# Chemotaxis protein CheV (cheV-3) in Pseudomonas putida

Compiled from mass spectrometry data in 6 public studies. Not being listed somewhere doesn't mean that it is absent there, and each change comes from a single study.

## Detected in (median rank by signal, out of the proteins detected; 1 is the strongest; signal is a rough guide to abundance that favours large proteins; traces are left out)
• cultured cells; no. 780 of 1900 (6 studies, 610 to 990)

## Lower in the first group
• engineered Pseudomonas putida KT2440 strain 2162 cells | fleQ deletion vs parent strain | quantified only in parent 2162 (n=4)
• cells of engineered Pseudomonas putida KT2440 strains | evolved strain LSM1 vs parental strain JE3692, both in glucose minimal medium | 7.1-fold (n=4)
• cells of engineered Pseudomonas putida KT2440 strains | evolved strain LSM1 vs parental strain JE3692, both in high sugar mixture medium | 8.3-fold (n=4)